Host cell proteins in clarified culture fluid from antibody-producing Chinese hamster ovary cells (rows 1–237 of 1426)

Chinese hamster ovary (CHO) cells are the main host for making therapeutic monoclonal antibodies, and proteins they release or leak into the medium (host cell proteins) must be tracked because they can affect product safety and stability. Clarified culture fluid from an antibody-producing CHO culture was acetone-precipitated, spiked with a chicken lysozyme protein standard, digested and analysed by data-independent acquisition. Amounts were estimated by the Hi3 approach, which scales each protein's three most intense peptides against the known amount of the spiked standard.

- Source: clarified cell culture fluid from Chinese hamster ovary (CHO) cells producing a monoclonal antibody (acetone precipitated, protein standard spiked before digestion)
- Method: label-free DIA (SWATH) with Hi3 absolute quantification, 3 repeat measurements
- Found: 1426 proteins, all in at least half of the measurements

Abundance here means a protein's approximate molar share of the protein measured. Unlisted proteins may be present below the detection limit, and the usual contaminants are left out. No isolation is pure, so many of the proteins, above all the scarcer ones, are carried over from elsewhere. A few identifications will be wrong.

symbol	protein name	share (%)
I79_002954	Peroxiredoxin-1	2.5
I79_019168	Glyceraldehyde-3-phosphate dehydrogenase	2.3
LOC100763833	C-C motif chemokine	2.2
I79_004880	Pyruvate kinase	2
Clu	Clusterin	1.7
I79_020676	phosphopyruvate hydratase	1.5
Cfl1	Cofilin 1, non-muscle	1.4
I79_022299	14-3-3 protein theta	1.4
Actb	Actin, cytoplasmic 1	1.4
HSPA5	Endoplasmic reticulum chaperone BiP	1.4
Eef1a2	Elongation factor 1-alpha	1.4
I79_006118	Alpha-1,4 glucan phosphorylase	1.4
I79_017480	L-lactate dehydrogenase	1.3
H671_3g9525	Calreticulin	0.94
I79_000461	glyceraldehyde-3-phosphate dehydrogenase (phosphorylating)	0.9
Vim	Vimentin	0.8
I79_013848	Elongation factor 2	0.79
LOC100773511	Peptidyl-prolyl cis-trans isomerase	0.79
I79_022974	Heat shock cognate 71 kDa protein	0.73
Tkt	Transketolase	0.66
Mdh1	Malate dehydrogenase	0.64
Pebp1	Phosphatidylethanolamine-binding protein 1	0.61
Hsp90b1	Endoplasmin	0.58
Lgals1	Galectin	0.58
LOC100765627	Nucleoside diphosphate kinase	0.58
I79_012486	Phosphoglycerate kinase	0.54
Ppib	Peptidyl-prolyl cis-trans isomerase	0.53
I79_022367	Nucleobindin-2	0.51
Anxa1	Annexin	0.49
Fabp4	Fatty acid binding protein 4, adipocyte	0.47
Anxa5	Annexin	0.46
I79_021800	Heat shock cognate 71 kDa protein	0.45
I79_015301	Nidogen-1	0.44
I79_006244	Galectin	0.43
I79_026021	14-3-3 protein epsilon	0.43
I79_002033	Alpha-2-macroglobulin receptor-associated protein	0.43
I79_004665	Heat shock protein HSP 90-alpha	0.43
I79_018157	Glutathione S-transferase	0.43
I79_006654	Dystroglycan 1	0.42
I79_020974	Serine protease HTRA1	0.42
Taldo1	Transaldolase	0.41
I79_024324	Glutathione S-transferase Mu 4	0.41
Ctsd	Cathepsin D	0.4
I79_008088	Heat shock protein HSP 90-beta	0.4
I79_003765	Protein disulfide-isomerase A3	0.39
I79_022682	Annexin	0.39
Aldoa	Fructose-bisphosphate aldolase	0.39
I79_026091	Pigment epithelium-derived factor	0.37
I79_015556	Phosphoglycerate kinase	0.35
Timp1	Metalloproteinase inhibitor 1	0.35
I79_008337	Peroxiredoxin-2	0.35
I79_001391	Peptidyl-cysteine S-nitrosylase GAPDH	0.34
I79_009935	Elongation factor 1-alpha 1	0.34
Rdx	Radixin	0.34
C1s	Calcium-dependent serine proteinase	0.33
LOC100770067	GTP-binding nuclear protein Ran	0.32
Akr1b1	aldose reductase	0.32
I79_000007	Inter-alpha-trypsin inhibitor heavy chain H5	0.31
I79_013121	Thioredoxin reductase 1, cytoplasmic	0.31
I79_006318	Sulfhydryl oxidase	0.3
Sh3bgrl	SH3 domain-binding glutamic acid-rich-like protein	0.28
Cxcl3	C-X-C motif chemokine	0.28
I79_008041	Tropomyosin alpha-3 chain	0.27
I79_017439	Triosephosphate isomerase	0.27
LOC100774845	Histone H2B	0.27
I79_001749	Ubiquitin	0.27
I79_005522	Acyl-CoA-binding protein	0.27
Plbd2	Phospholipase B-like	0.26
Pdia4	Protein disulfide-isomerase A4	0.26
H671_4g12064	Procollagen C-endopeptidase enhancer 1	0.26
I79_022400	Nucleolin	0.25
LOC100765163	D-dopachrome decarboxylase	0.25
I79_024382	Phosphoserine aminotransferase	0.25
Rplp2	Large ribosomal subunit protein P2	0.25
I79_004411	Heterogeneous nuclear ribonucleoproteins A2/B1	0.24
I79_018906	Prostaglandin reductase 1	0.24
LOC100765914	Nucleoside diphosphate kinase	0.23
I79_018311	Ribonuclease T2	0.22
H671_1g3330	Tubulin beta chain	0.22
I79_011926	Amyloid-beta A4 protein	0.22
LOC100753254	Glutathione S-transferase	0.22
I79_006077	Lipoprotein lipase	0.21
Mif	Macrophage migration inhibitory factor	0.21
I79_004417	Cytochrome c, somatic	0.2
I79_004954	Insulin-degrading enzyme	0.2
ctsz	Cathepsin Z	0.2
I79_008227	Complement C3	0.19
I79_007616	protein disulfide-isomerase	0.19
Gaa	Lysosomal alpha-glucosidase	0.19
I79_004057	F-actin cross-linking protein	0.19
I79_004539	Histone H3	0.18
Psma1	Proteasome subunit alpha type	0.18
Park7	protein deglycase	0.18
I79_000778	T-complex protein 1 subunit theta	0.18
I79_012485	Phosphoglycerate kinase	0.18
Nsfl1c	NSFL1 cofactor p47	0.18
I79_012448	Triosephosphate isomerase	0.18
Arf3	ADP-ribosylation factor	0.18
I79_011130	Peptidyl-prolyl cis-trans isomerase	0.17
I79_002399	protein disulfide-isomerase	0.17
I79_003415	phosphoglycerate mutase (2,3-diphosphoglycerate-dependent)	0.17
I79_011747	Synaptic vesicle membrane protein VAT-1 homolog	0.17
I79_023445	6-phosphogluconate dehydrogenase, decarboxylating	0.17
I79_019955	Polyadenylate-binding protein	0.17
Mmp19	Matrix metalloproteinase-19	0.17
I79_003599	Chondroitin sulfate proteoglycan 4	0.17
I79_016750	Elongation factor 1-gamma	0.17
Rps28	Small ribosomal subunit protein eS28	0.17
IMPDH2	Inosine-5'-monophosphate dehydrogenase 2	0.16
I79_021963	aldose reductase	0.16
I79_025070	S-(hydroxymethyl)glutathione dehydrogenase	0.16
I79_009616	Prelamin-A/C	0.16
I79_019110	Tubulin alpha chain	0.16
Ywhaz	14-3-3 protein zeta/delta	0.16
Cndp2	Cytosolic non-specific dipeptidase	0.16
I79_021990	Elongation factor 1-gamma	0.16
I79_017344	glyceraldehyde-3-phosphate dehydrogenase (phosphorylating)	0.16
I79_007796	EF-hand calcium-binding domain-containing protein 11	0.15
I79_002801	Profilin-1	0.15
Lgals3bp	Galectin-3-binding protein	0.15
I79_007707	Retinoic acid receptor responder protein 2	0.15
I79_012293	Papilin	0.15
I79_004399	Neural cell adhesion molecule 1	0.14
I79_016639	Nucleobindin-1	0.14
I79_021290	Septin	0.14
I79_007438	Follistatin-related protein 1	0.14
Psma2	Proteasome subunit alpha type	0.14
I79_024775	Calsyntenin-1	0.14
I79_021698	Heat shock cognate 71 kDa protein	0.14
Ezr	Ezrin	0.14
I79_016134	Moesin	0.14
I79_002071	Solute carrier family 2, facilitated glucose transporter member 9	0.14
C1r	Complement C1r subcomponent	0.14
Cct5	T-complex protein 1 subunit epsilon	0.14
Dpp3	Dipeptidyl peptidase 3	0.14
I79_017328	Purine nucleoside phosphorylase	0.14
I79_021027	Filamin-A	0.14
I79_006890	Adenylate kinase 2, mitochondrial	0.14
Cct2	T-complex protein 1 subunit beta	0.14
I79_018721	Elongation factor 1-delta	0.14
Ecm1	Extracellular matrix protein 1	0.14
I79_017410	Prosaposin	0.13
I79_020971	Nucleophosmin	0.13
Gss	Glutathione synthetase	0.13
I79_012827	Histone H4	0.13
Mmp9	Matrix metalloproteinase-9	0.13
Gdi2	Rab GDP dissociation inhibitor	0.13
I79_003042	CD44 antigen	0.13
Aars1	Alanine--tRNA ligase	0.13
I79_001434	Complement C1r subcomponent-like protein	0.13
I79_016447	Heat shock 70 kDa protein 1A/1B	0.13
I79_012433	Proteasome subunit beta type-1	0.13
I79_024527	Pigment epithelium-derived factor	0.13
Flnb	Filamin, beta	0.12
I79_010214	Thrombospondin-1	0.12
Eif5a2	Eukaryotic translation initiation factor 5A	0.12
Adgrg1	Adhesion G-protein coupled receptor G1	0.12
Lgmn	Legumain	0.12
Psma4	Proteasome subunit alpha type	0.12
Pxdn	Peroxidasin	0.12
Psmb7	Proteasome subunit beta	0.12
Cct3	T-complex protein 1 subunit gamma	0.12
Kars1	Lysine--tRNA ligase	0.11
Eif4b	Eukaryotic translation initiation factor 4B	0.11
I79_020107	Hypoxia up-regulated protein 1	0.11
Ahcy	Adenosylhomocysteinase	0.11
Igfbp4	Insulin-like growth factor-binding protein 4	0.11
I79_002748	RNA helicase	0.11
H671_1g2647	6-phosphogluconolactonase	0.11
LOC100768693	Cathepsin L	0.11
I79_001228	Large ribosomal subunit protein uL10	0.11
H671_8g19533	T-complex protein 1 subunit eta	0.11
Pltp	Phospholipid transfer protein	0.11
I79_018277	Actin, cytoplasmic 1	0.11
Myl6	Myosin light polypeptide 6	0.11
Rnh1	Ribonuclease inhibitor	0.11
I79_018113	Nidogen-1	0.11
I79_015376	Plectin	0.11
I79_006047	inorganic diphosphatase	0.11
I79_003195	phosphoglucomutase (alpha-D-glucose-1,6-bisphosphate-dependent)	0.11
Arhgdia	Rho GDP-dissociation inhibitor 1	0.1
Psmb2	Proteasome subunit beta	0.1
I79_008649	T-complex protein 1 subunit delta	0.1
I79_019395	Myosin-binding protein H-like	0.1
Fam3c	FAM3 metabolism regulating signaling molecule C	0.1
I79_013714	Ubiquitin-conjugating enzyme E2 N	0.1
I79_003745	Beta-2-microglobulin	0.1
I79_014816	Poly(RC)-binding protein 2	0.1
I79_012144	GPI ethanolamine phosphate transferase 3, catalytic subunit	0.1
Rhoa	Ras homolog family member A	0.1
Erp29	Endoplasmic reticulum resident protein 29	0.1
I79_022062	Out at first protein homolog	0.1
I79_022353	Carbonyl reductase (NADPH)	0.1
Grn	Progranulin	0.1
AKR1A1	Aldo-keto reductase family 1 member A1	0.099
Idh1	Isocitrate dehydrogenase [NADP]	0.099
Rab7a	Ras-related protein Rab-7a	0.098
I79_017662	Phosphoserine phosphatase	0.098
I79_009199	Polypyrimidine tract-binding protein 1	0.098
I79_020269	EGF-containing fibulin-like extracellular matrix protein 1	0.097
Sord	Sorbitol dehydrogenase	0.097
I79_008549	Proteasome activator complex subunit 1	0.096
Tagln2	Transgelin	0.096
Phgdh	D-3-phosphoglycerate dehydrogenase	0.096
I79_019739	Stress-induced-phosphoprotein 1	0.096
I79_023615	Procollagen-lysine,2-oxoglutarate 5-dioxygenase 1	0.095
I79_010870	Glycyl-tRNA synthetase	0.095
LOC100760000	Acetyl-CoA acetyltransferase, cytosolic	0.095
Gart	Trifunctional purine biosynthetic protein adenosine-3	0.095
I79_006816	Carboxypeptidase	0.094
I79_020709	Heterogeneous nuclear ribonucleoprotein K	0.094
I79_023145	Myosin-9	0.093
Dkk3	Dickkopf-related protein 3	0.091
I79_012882	Macrophage-capping protein	0.091
Atic	Bifunctional purine biosynthesis protein ATIC	0.091
Eif3g	Eukaryotic translation initiation factor 3 subunit G	0.091
Cap1	Adenylyl cyclase-associated protein	0.09
Nutf2	Nuclear transport factor 2	0.09
I79_005097	Inositol-3-phosphate synthase 1	0.09
I79_000224	Adenine phosphoribosyltransferase	0.09
I79_002199	Proteasome subunit alpha type-7	0.09
Cct6a	T-complex protein 1 subunit zeta	0.09
I79_024438	Glutathione-dependent dehydroascorbate reductase	0.088
I79_006897	Tyrosine--tRNA ligase	0.088
Tinagl1	Tubulointerstitial nephritis antigen-like	0.088
Clic1	Chloride intracellular channel protein	0.087
Cstb	Cystatin-B	0.087
Psmb4	Proteasome subunit beta	0.087
I79_014432	F-actin-capping protein subunit beta	0.087
Ccdc80	Coiled-coil domain-containing protein 80	0.087
I79_002180	Vinculin	0.086
Coro1b	Coronin	0.086
Rab11b	small monomeric GTPase	0.085
S100a10	Protein S100-A10	0.085
I79_001650	Rho-related GTP-binding protein RhoG	0.085
I79_003123	Calumenin	0.085
Ctsb	Cathepsin B	0.083

Abundant cytosolic enzymes and chaperones dominate, including peroxiredoxin-1, glycolytic enzymes (GAPDH, pyruvate kinase, enolase, lactate dehydrogenase), cofilin, actin and 14-3-3 proteins, which is typical of material released from lysed or dying cells. Secreted and ER-resident proteins such as clusterin, a C-C motif chemokine, BiP, calreticulin, endoplasmin, nidogen-1 and serine protease HTRA1 also rank high, reflecting the secretory pathway of these cells. Values are each protein's percentage share of the total quantified host cell protein, not absolute amounts. The three replicates are technical digest repeats of a single culture-fluid sample, not independent cultures. Several entries are poorly annotated gene models from the hamster genome, so some names are generic protein-family labels.